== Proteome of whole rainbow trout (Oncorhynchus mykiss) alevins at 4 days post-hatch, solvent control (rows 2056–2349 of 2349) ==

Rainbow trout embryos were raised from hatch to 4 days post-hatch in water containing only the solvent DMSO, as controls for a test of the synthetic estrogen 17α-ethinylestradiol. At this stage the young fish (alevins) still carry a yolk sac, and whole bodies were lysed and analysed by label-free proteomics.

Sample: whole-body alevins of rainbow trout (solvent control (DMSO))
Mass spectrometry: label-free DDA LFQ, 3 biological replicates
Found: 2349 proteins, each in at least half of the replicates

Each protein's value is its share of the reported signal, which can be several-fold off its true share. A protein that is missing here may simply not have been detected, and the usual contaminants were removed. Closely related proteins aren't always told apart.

2056. ribose-phosphate pyrophosphokinase 1 isoform X2 (XP_021479046.1) | 2.9 ppm
2057. dnaJ homolog subfamily A member 2-like (XP_021455424.1) | 2.9 ppm
2058. caspase 6 precursor (NP_001117743.1) | 2.9 ppm
2059. N-lysine methyltransferase SMYD2-A-like (XP_021441112.1) | 2.9 ppm
2060. protein FAM162B-like (XP_021475700.1) | 2.9 ppm
2061. signal recognition particle 19 kDa protein (NP_001158666.1) | 2.9 ppm
2062. guanine nucleotide-binding protein G(i) subunit alpha-1 isoform X2 (XP_021429400.1) | 2.9 ppm
2063. transketolase-like (XP_021466842.1) | 2.9 ppm
2064. very long-chain acyl-CoA synthetase-like (XP_021454330.1) | 2.9 ppm
2065. GMP reductase 1-like (XP_021428546.1) | 2.9 ppm
2066. GTP-binding protein SAR1b-like (XP_021469238.1) | 2.8 ppm
2067. methylthioribulose-1-phosphate dehydratase (XP_021463659.1) | 2.8 ppm
2068. protein argonaute-3 isoform X3 (XP_021416867.1) | 2.8 ppm
2069. eukaryotic translation initiation factor 2A-like (XP_021418886.1) | 2.8 ppm
2070. cytosol aminopeptidase-like (XP_021448427.1) | 2.8 ppm
2071. neurocan core protein-like (XP_021469959.1) | 2.8 ppm
2072. tubulin polymerization-promoting protein family member 3-like (XP_021451765.1) | 2.8 ppm
2073. integrin-linked protein kinase (XP_021444106.1) | 2.8 ppm
2074. UDP-N-acetylhexosamine pyrophosphorylase-like protein 1 (XP_021457481.1) | 2.8 ppm
2075. transmembrane protein 161A-like (XP_021459398.1) | 2.8 ppm
2076. ADP-ribosylation factor-like protein 3 (XP_021436685.1) | 2.8 ppm
2077. voltage-dependent anion-selective channel protein 2-like isoform X2 (XP_021477479.1) | 2.7 ppm
2078. heterogeneous nuclear ribonucleoprotein H-like (XP_021417350.1) | 2.7 ppm
2079. vesicle-associated membrane protein-associated protein B-like isoform X2 (XP_021422255.1) | 2.7 ppm
2080. Golgi reassembly-stacking protein 2-like isoform X2 (XP_021452822.1) | 2.7 ppm
2081. flap endonuclease 1 (XP_021475788.1) | 2.7 ppm
2082. cytochrome c oxidase subunit 4 isoform 2, mitochondrial-like (XP_021422737.1) | 2.7 ppm
2083. nucleolar and coiled-body phosphoprotein 1 isoform X6 (XP_021420297.1) | 2.7 ppm
2084. alpha-N-acetylgalactosaminidase-like (XP_021467816.1) | 2.7 ppm
2085. proteasome activator complex subunit 3-like (XP_021413607.1) | 2.7 ppm
2086. complement C1q-like protein 4 (XP_021475868.1) | 2.7 ppm
2087. succinyl-CoA:3-ketoacid coenzyme A transferase 1, mitochondrial-like isoform X2 (XP_021462203.1) | 2.7 ppm
2088. thioredoxin-related transmembrane protein 2-B (XP_021429228.1) | 2.7 ppm
2089. glycogen synthase kinase-3 beta isoform X4 (XP_021464567.1) | 2.7 ppm
2090. mitochondrial import inner membrane translocase subunit Tim13 (XP_021459358.1) | 2.7 ppm
2091. delta-1-pyrroline-5-carboxylate dehydrogenase, mitochondrial-like (XP_021465466.1) | 2.7 ppm
2092. pigment epithelium-derived factor-like (XP_021473834.1) | 2.6 ppm
2093. clathrin heavy chain 1-like (XP_021479227.1) | 2.6 ppm
2094. cold shock domain-containing protein E1-like isoform X20 (XP_021471873.1) | 2.6 ppm
2095. WD repeat-containing protein 26 isoform X2 (XP_021467813.1) | 2.6 ppm
2096. glutathione S-transferase theta-1-like (XP_021461361.1) | 2.6 ppm
2097. microtubule-associated protein RP/EB family member 1-like isoform X2 (XP_021422189.1) | 2.6 ppm
2098. cell division cycle and apoptosis regulator protein 1-like (XP_021457736.1) | 2.6 ppm
2099. protein farnesyltransferase/geranylgeranyltransferase type-1 subunit alpha-like (XP_021439855.1) | 2.6 ppm
2100. protein Red (XP_021447228.1) | 2.6 ppm
2101. ras-related protein ORAB-1-like (XP_021423832.1) | 2.5 ppm
2102. nucleobindin-1-like (XP_021414083.1) | 2.5 ppm
2103. ribosome-binding protein 1-like (XP_021432364.1) | 2.5 ppm
2104. minor histocompatibility antigen H13 isoform X4 (XP_021471709.1) | 2.5 ppm
2105. formimidoyltransferase-cyclodeaminase-like (XP_021466626.1) | 2.5 ppm
2106. uridine diphosphate glucose pyrophosphatase-like (XP_021467866.1) | 2.5 ppm
2107. lon protease homolog, mitochondrial (XP_021460428.1) | 2.5 ppm
2108. tumor protein D54-like (XP_021422456.1) | 2.5 ppm
2109. pentraxin precursor (NP_001118193.1) | 2.5 ppm
2110. probable ATP-dependent RNA helicase DDX46 (XP_021473034.1) | 2.5 ppm
2111. ornithine aminotransferase, mitochondrial-like (XP_021450443.1) | 2.5 ppm
2112. zinc finger CCCH domain-containing protein 15-like (XP_021464685.1) | 2.4 ppm
2113. calcium/calmodulin-dependent protein kinase type II delta chain-like (XP_021420410.1) | 2.4 ppm
2114. serine/arginine-rich splicing factor 9-like (XP_021458423.1) | 2.4 ppm
2115. alpha-2-macroglobulin-like isoform X4 (XP_021437935.1) | 2.4 ppm
2116. chromosomal protein D1-like (XP_021468427.1) | 2.4 ppm
2117. phosphoserine aminotransferase (XP_021477951.1) | 2.4 ppm
2118. pre-mRNA-processing factor 6 (XP_021422578.1) | 2.4 ppm
2119. retinal dehydrogenase 2-like (XP_021463057.1) | 2.4 ppm
2120. serine/threonine-protein phosphatase 5-like (XP_021437301.1) | 2.4 ppm
2121. sorting nexin-6 (XP_021440887.1) | 2.4 ppm
2122. Tubulin-specific chaperone A (NP_001158716.1) | 2.4 ppm
2123. AP-3 complex subunit delta-1-like isoform X4 (XP_021454719.1) | 2.4 ppm
2124. DNA ligase 1-like isoform X17 (XP_021441338.1) | 2.4 ppm
2125. alpha-2-macroglobulin receptor-associated protein-like (XP_021470686.1) | 2.4 ppm
2126. glia maturation factor beta (XP_021430571.1) | 2.4 ppm
2127. caveolin-3-like (XP_021465665.1) | 2.4 ppm
2128. sorting nexin-2 (XP_021462454.1) | 2.4 ppm
2129. A-kinase anchor protein 12-like (XP_021437708.1) | 2.4 ppm
2130. eukaryotic translation elongation factor 1 epsilon-1 isoform X1 (XP_021418327.1) | 2.4 ppm
2131. hemicentin-1-like isoform X6 (XP_021446787.1) | 2.4 ppm
2132. COP9 signalosome complex subunit 1 isoform X2 (XP_021431896.1) | 2.4 ppm
2133. calnexin-like, partial (XP_021449664.1) | 2.4 ppm
2134. luc7-like protein 3, partial (XP_021448268.1) | 2.4 ppm
2135. protein S100-A16-like (XP_021427273.1) | 2.4 ppm
2136. spectrin beta chain, non-erythrocytic 1-like (XP_021440955.1) | 2.3 ppm
2137. angiotensinogen (XP_021431988.1) | 2.3 ppm
2138. protein phosphatase 1A isoform X3 (XP_021429945.1) | 2.3 ppm
2139. non-POU domain-containing octamer-binding protein-like isoform X2 (XP_021474091.1) | 2.3 ppm
2140. retinaldehyde-binding protein 1-like (XP_021454367.1) | 2.3 ppm
2141. transcription elongation regulator 1-like isoform X3 (XP_021479847.1) | 2.3 ppm
2142. UDP-glucuronosyltransferase-like (XP_021434765.1) | 2.3 ppm
2143. peptidyl-prolyl cis-trans isomerase-like 1 (XP_021424588.1) | 2.3 ppm
2144. prostaglandin E synthase 3-like (XP_021421482.1) | 2.3 ppm
2145. synaptobrevin homolog YKT6 (XP_021477719.1) | 2.3 ppm
2146. heat shock cognate 71 kDa protein (XP_021473460.1) | 2.3 ppm
2147. nuclear pore complex protein Nup155 (XP_021458454.1) | 2.3 ppm
2148. condensin complex subunit 1 (XP_021445937.1) | 2.3 ppm
2149. developmentally-regulated GTP-binding protein 2 (XP_021449473.1) | 2.3 ppm
2150. cathepsin S-like (XP_021414840.1) | 2.3 ppm
2151. tubulin alpha-8 chain-like (XP_021478269.1) | 2.3 ppm
2152. cAMP-regulated phosphoprotein 19 isoform X2 (XP_021442316.1) | 2.3 ppm
2153. aflatoxin B1 aldehyde reductase member 4-like (XP_021425119.1) | 2.3 ppm
2154. hepatocyte growth factor-regulated tyrosine kinase substrate-like, partial (XP_021481817.1) | 2.2 ppm
2155. acyl-coenzyme A thioesterase 9, mitochondrial-like isoform X5 (XP_021476026.1) | 2.2 ppm
2156. glyoxalase domain-containing protein 4-like (XP_021443672.1) | 2.2 ppm
2157. zinc finger protein 572-like isoform X2 (XP_021480242.1) | 2.2 ppm
2158. paxillin-like isoform X4 (XP_021461405.1) | 2.2 ppm
2159. GDP-L-fucose synthase-like (XP_021411953.1) | 2.2 ppm
2160. uncharacterized protein LOC110492603 isoform X5 (XP_021422709.1) | 2.2 ppm
2161. serine (or cysteine) peptidase inhibitor, clade F, member 2b (NP_001233280.1) | 2.2 ppm
2162. glucosamine-6-phosphate isomerase 2 (XP_021429829.1) | 2.2 ppm
2163. dimethylaniline monooxygenase (XP_021459891.1) | 2.2 ppm
2164. dolichyl-diphosphooligosaccharide--protein glycosyltransferase subunit STT3B isoform X2 (XP_021427341.1) | 2.2 ppm
2165. nucleolysin TIAR isoform X2 (XP_021462827.1) | 2.2 ppm
2166. CCR4-NOT transcription complex subunit 1 isoform X19 (XP_021458105.1) | 2.2 ppm
2167. chloride intracellular channel protein 4 (XP_021440313.1) | 2.2 ppm
2168. hsp90 co-chaperone Cdc37-like (XP_021480918.1) | 2.2 ppm
2169. THO complex subunit 2-like (XP_021479013.1) | 2.1 ppm
2170. macrophage-capping protein-like (XP_021433858.1) | 2.1 ppm
2171. derlin-1-like (XP_021441269.1) | 2.1 ppm
2172. apoptosis inhibitor 5-like (XP_021421816.1) | 2.1 ppm
2173. testin-like (XP_021435958.1) | 2.1 ppm
2174. ezrin-like isoform X2 (XP_021455767.1) | 2.1 ppm
2175. coiled-coil domain-containing protein 47 (XP_021481253.1) | 2.1 ppm
2176. RNA-binding protein 4.1-like isoform X3 (XP_021433892.1) | 2.1 ppm
2177. transportin-3 (XP_021433195.1) | 2.1 ppm
2178. nexilin-like isoform X2 (XP_021459014.1) | 2.1 ppm
2179. calcium/calmodulin-dependent protein kinase type II delta 1 chain-like (XP_021434083.1) | 2.1 ppm
2180. NADH dehydrogenase [ubiquinone] 1 beta subcomplex subunit 7-like (XP_021412155.1) | 2.1 ppm
2181. CD63 antigen (NP_001117968.1) | 2.1 ppm
2182. THO complex subunit 3-like isoform X2 (XP_021438946.1) | 2.1 ppm
2183. eukaryotic translation initiation factor 3 subunit L (XP_021461422.1) | 2.1 ppm
2184. clustered mitochondria protein homolog (XP_021461858.1) | 2.1 ppm
2185. polypyrimidine tract-binding protein 2-like (XP_021468724.1) | 2.1 ppm
2186. histone-lysine N-methyltransferase setd3-like isoform X2 (XP_021429586.1) | 2.1 ppm
2187. ATP-dependent RNA helicase DDX42-like (XP_021414136.1) | 2 ppm
2188. voltage-dependent calcium channel subunit alpha-2/delta-1-like (XP_021432600.1) | 2 ppm
2189. DNA-directed RNA polymerases I, II, and III subunit RPABC1-like (XP_021441163.1) | 2 ppm
2190. NACHT, LRR and PYD domains-containing protein 1b allele 3-like isoform X2 (XP_021466422.1) | 2 ppm
2191. hyaluronan-binding protein 2 (XP_021461640.1) | 2 ppm
2192. calcium load-activated calcium channel (NP_001154140.1) | 2 ppm
2193. HEAT repeat-containing protein 1 (XP_021431053.1) | 2 ppm
2194. far upstream element-binding protein 1-like (XP_021470002.1) | 2 ppm
2195. plectin-like isoform X20 (XP_021427408.1) | 2 ppm
2196. 4-aminobutyrate aminotransferase, mitochondrial-like (XP_021481516.1) | 2 ppm
2197. CD99 antigen-like isoform X5 (XP_021464507.1) | 2 ppm
2198. 3-hydroxyisobutyryl-CoA hydrolase, mitochondrial-like isoform X2 (XP_021452644.1) | 2 ppm
2199. NADH dehydrogenase [ubiquinone] iron-sulfur protein 7, mitochondrial-like isoform X4 (XP_021426841.1) | 2 ppm
2200. protein LSM14 homolog A-like isoform X2 (XP_021442217.1) | 1.9 ppm
2201. cytoplasmic FMR1-interacting protein 2 (XP_021438824.1) | 1.9 ppm
2202. mucin-2-like isoform X1 (XP_021423057.1) | 1.9 ppm
2203. non-muscle caldesmon-like (XP_021419202.1) | 1.9 ppm
2204. cell adhesion molecule 1-like (XP_021479452.1) | 1.9 ppm
2205. FXYD domain-containing ion transport regulator 6-like isoform X4 (XP_021437637.1) | 1.9 ppm
2206. peptidyl-prolyl cis-trans isomerase H isoform X4 (XP_021471490.1) | 1.9 ppm
2207. misshapen-like kinase 1 isoform X5 (XP_021479082.1) | 1.9 ppm
2208. serine/threonine-protein phosphatase 2A 56 kDa regulatory subunit gamma isoform isoform X6 (XP_021468123.1) | 1.9 ppm
2209. ryanodine receptor 1-like (XP_021437457.1) | 1.9 ppm
2210. 7-dehydrocholesterol reductase-like (XP_021462694.1) | 1.9 ppm
2211. intron-binding protein aquarius (XP_021430645.1) | 1.8 ppm
2212. protein PRRC1 (XP_021457367.1) | 1.8 ppm
2213. CUGBP Elav-like family member 2 isoform X2 (XP_021419384.1) | 1.8 ppm
2214. pseudouridylate synthase 7 homolog isoform X2 (XP_021423522.1) | 1.8 ppm
2215. nidogen-1 (XP_021420238.1) | 1.8 ppm
2216. zinc finger CCCH domain-containing protein 14 (XP_021454214.1) | 1.8 ppm
2217. neurofilament medium polypeptide-like (XP_021446509.1) | 1.8 ppm
2218. carcinoembryonic antigen-related cell adhesion molecule 1-like (XP_021427648.1) | 1.8 ppm
2219. E3 ubiquitin-protein ligase UBR4 (XP_021470165.1) | 1.8 ppm
2220. choline dehydrogenase, mitochondrial (XP_021471348.1) | 1.8 ppm
2221. calpain-1 catalytic subunit-like (XP_021470527.1) | 1.8 ppm
2222. B-cell CLL/lymphoma 7 protein family member A-like (XP_021461714.1) | 1.8 ppm
2223. non-histone chromosomal protein HMG-14A-like (XP_021478923.1) | 1.8 ppm
2224. basic leucine zipper and W2 domain-containing protein 1-A isoform X2 (XP_021464558.1) | 1.8 ppm
2225. fructose-bisphosphate aldolase B-like (XP_021416603.1) | 1.8 ppm
2226. NEDD8-conjugating enzyme Ubc12-like (XP_021480404.1) | 1.8 ppm
2227. reticulocalbin-1-like (XP_021442486.1) | 1.8 ppm
2228. putative ferric-chelate reductase 1 isoform X2 (XP_021476215.1) | 1.8 ppm
2229. heterogeneous nuclear ribonucleoprotein K-like (XP_021478153.1) | 1.7 ppm
2230. ryanodine receptor 1-like (XP_021472887.1) | 1.7 ppm
2231. threonine--tRNA ligase, cytoplasmic-like isoform X2 (XP_021463334.1) | 1.7 ppm
2232. sorbitol dehydrogenase-like isoform X2 (XP_021441714.1) | 1.7 ppm
2233. poly(U)-specific endoribonuclease-C-like (XP_021469850.1) | 1.7 ppm
2234. RNA-binding protein 39-like (XP_021422492.1) | 1.7 ppm
2235. secernin-2-like (XP_021423708.1) | 1.7 ppm
2236. transcriptional repressor CTCF isoform X3 (XP_021453387.1) | 1.7 ppm
2237. lysine ketoglutarate reductase/saccharopine dehydrogenase (NP_001118002.1) | 1.7 ppm
2238. MKI67 FHA domain-interacting nucleolar phosphoprotein-like (NP_001154138.1) | 1.7 ppm
2239. protein RUFY3-like (XP_021475678.1) | 1.7 ppm
2240. zinc finger CCHC domain-containing protein 4 (XP_021471027.1) | 1.7 ppm
2241. dnaJ homolog subfamily C member 9-like (XP_021420518.1) | 1.7 ppm
2242. ribosomal RNA processing protein 1 homolog B isoform X2 (XP_021453712.1) | 1.7 ppm
2243. adenine phosphoribosyltransferase-like (XP_021441678.1) | 1.7 ppm
2244. glutathione S-transferase theta-2B (XP_021446113.1) | 1.7 ppm
2245. splicing factor 3A subunit 2-like (XP_021469621.1) | 1.6 ppm
2246. protein LYRIC-like isoform X9 (XP_021412202.1) | 1.6 ppm
2247. RNA-binding protein 45-like (XP_021464684.1) | 1.6 ppm
2248. nicotinamide phosphoribosyltransferase (XP_021433092.1) | 1.6 ppm
2249. protein transport protein Sec23A-like (XP_021423460.1) | 1.6 ppm
2250. transducin beta-like protein 2 (XP_021479402.1) | 1.6 ppm
2251. large neutral amino acids transporter small subunit 2-like (XP_021470600.1) | 1.6 ppm
2252. mitogen-activated protein kinase 11-like isoform X1 (XP_021432928.1) | 1.6 ppm
2253. dynamin-like 120 kDa protein, mitochondrial isoform X6 (XP_021458995.1) | 1.6 ppm
2254. muscle RING finger 3 (NP_001184144.1) | 1.6 ppm
2255. proteasome activator complex subunit 2-like (XP_021418453.1) | 1.6 ppm
2256. endophilin-A2-like (XP_021454732.1) | 1.5 ppm
2257. collagen alpha-1(XI) chain-like (XP_021414788.1) | 1.5 ppm
2258. syntaxin-12-like (XP_021415469.1) | 1.5 ppm
2259. eukaryotic translation initiation factor 4 gamma 1-like (XP_021444305.1) | 1.5 ppm
2260. UV excision repair protein RAD23 homolog A-like (XP_021413774.1) | 1.5 ppm
2261. nuclear pore complex protein Nup93-like isoform X2 (XP_021453057.1) | 1.5 ppm
2262. uncharacterized protein LOC110502827 isoform X2 (XP_021436827.1) | 1.5 ppm
2263. double-stranded RNA-binding protein Staufen homolog 1-like (XP_021424469.1) | 1.5 ppm
2264. protein kinase C and casein kinase substrate in neurons protein 3-like (XP_021420805.1) | 1.4 ppm
2265. putative RNA-binding protein Luc7-like 1 (XP_021431178.1) | 1.4 ppm
2266. clathrin heavy chain 1-like isoform X6 (XP_021477469.1) | 1.4 ppm
2267. protein 4.1-like (XP_021442190.1) | 1.4 ppm
2268. 5-nucleotidase domain-containing protein 2-like isoform X2 (XP_021422125.1) | 1.4 ppm
2269. apoptotic chromatin condensation inducer in the nucleus-like (XP_021433561.1) | 1.4 ppm
2270. tropomyosin alpha-1 chain-like isoform X2 (XP_021469754.1) | 1.4 ppm
2271. omega-amidase NIT2 (XP_021458305.1) | 1.4 ppm
2272. myc-regulated DEAD box protein (NP_001117993.1) | 1.4 ppm
2273. matrin-3-like (XP_021474446.1) | 1.4 ppm
2274. synaptic vesicle glycoprotein 2A-like (XP_021416005.1) | 1.4 ppm
2275. adenylate kinase 2, mitochondrial isoform X2 (XP_021427566.1) | 1.4 ppm
2276. AP-1 complex subunit gamma-1-like isoform X2 (XP_021463036.1) | 1.4 ppm
2277. pinin-like (XP_021429710.1) | 1.4 ppm
2278. non-histone chromosomal protein HMG-14A-like, partial (XP_021472994.1) | 1.4 ppm
2279. intracellular hyaluronan-binding protein 4-like isoform X4 (XP_021446524.1) | 1.3 ppm
2280. bcl-2-like protein 2 (XP_021425759.1) | 1.3 ppm
2281. ubiquitin-associated protein 2-like (XP_021424340.1) | 1.3 ppm
2282. vasodilator-stimulated phosphoprotein-like isoform X3 (XP_021438473.1) | 1.3 ppm
2283. caveolin-1 (XP_021432303.1) | 1.3 ppm
2284. serine/threonine-protein phosphatase 2A 55 kDa regulatory subunit B delta isoform-like (XP_021467008.1) | 1.3 ppm
2285. protein SGT1 homolog isoform X2 (XP_021444667.1) | 1.3 ppm
2286. apoptotic chromatin condensation inducer in the nucleus-like (XP_021444696.1) | 1.3 ppm
2287. NADH dehydrogenase 1 subunit C2 (NP_001158710.1) | 1.3 ppm
2288. E3 ubiquitin-protein ligase TRIP12 isoform X14 (XP_021437915.1) | 1.3 ppm
2289. ubiquitin-associated protein 2-like (XP_021449069.1) | 1.3 ppm
2290. serine/threonine-protein phosphatase 4 catalytic subunit (XP_021455529.1) | 1.3 ppm
2291. fibroblast growth factor-binding protein 2-like (XP_021417110.1) | 1.3 ppm
2292. eukaryotic translation initiation factor 3 subunit J-A-like (XP_021441731.1) | 1.3 ppm
2293. WD repeat-containing protein 18 (XP_021459161.1) | 1.2 ppm
2294. high mobility group protein B3-like (XP_021447205.1) | 1.2 ppm
2295. microtubule-associated protein 2-like isoform X5 (XP_021453179.1) | 1.2 ppm
2296. gelsolin-like (XP_021445540.1) | 1.2 ppm
2297. RNA cytidine acetyltransferase (XP_021461132.1) | 1.2 ppm
2298. epithelial cell adhesion molecule (XP_021463916.1) | 1.2 ppm
2299. dynactin subunit 3 (NP_001158664.1) | 1.2 ppm
2300. exportin-5-like (XP_021432123.1) | 1.2 ppm
2301. presequence protease, mitochondrial-like (XP_021445257.1) | 1.2 ppm
2302. probable ATP-dependent RNA helicase DDX27 (XP_021466352.1) | 1.1 ppm
2303. uncharacterized protein LOC110514973 (XP_021449746.1) | 1.1 ppm
2304. vesicle-fusing ATPase (XP_021431708.1) | 1.1 ppm
2305. low molecular weight neuronal intermediate filament-like (XP_021462014.1) | 1.1 ppm
2306. carnitine O-palmitoyltransferase 2, mitochondrial (XP_021460225.1) | 1 ppm
2307. THO complex subunit 1 (XP_021444831.1) | 1 ppm
2308. centrosomal protein of 170 kDa-like (XP_021437031.1) | 1 ppm
2309. heat shock protein beta-11-like (XP_021458519.1) | 1 ppm
2310. protein LYRIC-like isoform X6 (XP_021448108.1) | 1 ppm
2311. uncharacterized protein DDB_G0284459-like, partial (XP_021418371.1) | 1 ppm
2312. myozenin-1 isoform X2 (XP_021436050.1) | 1 ppm
2313. integrator complex subunit 3 isoform X5 (XP_021427792.1) | 1 ppm
2314. zinc finger protein 638-like (XP_021470224.1) | 0.99 ppm
2315. nucleolar GTP-binding protein 2-like (XP_021417183.1) | 0.98 ppm
2316. superkiller viralicidic activity 2-like 2 (XP_021478151.1) | 0.98 ppm
2317. U4/U6 small nuclear ribonucleoprotein Prp4 (XP_021446389.1) | 0.98 ppm
2318. microtubule-associated protein tau-like isoform X8 (XP_021445042.1) | 0.96 ppm
2319. cytosolic 10-formyltetrahydrofolate dehydrogenase-like (XP_021466288.1) | 0.93 ppm
2320. SAP domain-containing ribonucleoprotein-like (XP_021472395.1) | 0.92 ppm
2321. ATP-dependent Clp protease proteolytic subunit, mitochondrial-like (XP_021481346.1) | 0.92 ppm
2322. nucleolin-like (XP_021468542.1) | 0.9 ppm
2323. short/branched chain specific acyl-CoA dehydrogenase, mitochondrial (XP_021471032.1) | 0.9 ppm
2324. complement factor I (XP_021449058.1) | 0.89 ppm
2325. high mobility group protein HMG-I/HMG-Y-like (XP_021471998.1) | 0.88 ppm
2326. AP-2 complex subunit alpha-2 isoform X4 (XP_021442084.1) | 0.83 ppm
2327. THUMP domain-containing protein 3 (XP_021424869.1) | 0.83 ppm
2328. 78 kDa glucose-regulated protein-like (XP_021458130.1) | 0.83 ppm
2329. otolith matrix protein OMM-64 precursor (NP_001123464.1) | 0.82 ppm
2330. protein BUD31 homolog (XP_021451658.1) | 0.81 ppm
2331. guanine nucleotide-binding protein subunit alpha-11-like isoform X2 (XP_021426808.1) | 0.79 ppm
2332. nuclear pore membrane glycoprotein 210 (XP_021471220.1) | 0.77 ppm
2333. ran-binding protein 3-like isoform X2 (XP_021469760.1) | 0.77 ppm
2334. xin actin-binding repeat-containing protein 1-like isoform X3 (XP_021426900.1) | 0.76 ppm
2335. phospholysine phosphohistidine inorganic pyrophosphate phosphatase-like, partial (XP_021450801.1) | 0.76 ppm
2336. sterol-4-alpha-carboxylate 3-dehydrogenase, decarboxylating-like (XP_021439009.1) | 0.76 ppm
2337. ELAV-like protein 1 isoform X2 (XP_021459096.1) | 0.73 ppm
2338. crooked neck-like protein 1 (XP_021467326.1) | 0.69 ppm
2339. transformer-2 protein homolog alpha-like isoform X3 (XP_021426844.1) | 0.66 ppm
2340. protein ABHD16A-like isoform X1 (XP_021448565.1) | 0.64 ppm
2341. uncharacterized protein LOC110538960 (XP_021481604.1) | 0.61 ppm
2342. eukaryotic translation initiation factor 4E type 2-like (XP_021451760.1) | 0.59 ppm
2343. phosphoglucomutase-like protein 5 (XP_021477693.1) | 0.58 ppm
2344. kinesin-1 heavy chain isoform X2 (XP_021444461.1) | 0.53 ppm
2345. lysophosphatidic acid phosphatase type 6-like (XP_021453453.1) | 0.51 ppm
2346. DNA-directed RNA polymerases I, II, and III subunit RPABC3 (XP_021464835.1) | 0.38 ppm
2347. ADP-ribose pyrophosphatase, mitochondrial (XP_021481743.1) | 0.31 ppm
2348. obscurin-like isoform X14 (XP_021444875.1) | 0.25 ppm
2349. V-type proton ATPase subunit E 1-like (XP_021432885.1) | 0.23 ppm